## PF3D7_0809900 JmjC domain-containing protein, putative, Plasmodium falciparum

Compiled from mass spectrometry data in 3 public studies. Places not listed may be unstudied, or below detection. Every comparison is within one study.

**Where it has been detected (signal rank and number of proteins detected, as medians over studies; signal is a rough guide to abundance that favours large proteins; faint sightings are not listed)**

- gametocytes	rank 1600 of 4300 (1 study)
- cultured cells (Plasmodium falciparum with Homo sapiens)	rank 1700 of 2600 (1 study)
- cultured cells	rank 2600 of 3800 (2 studies, 2200 to 2900)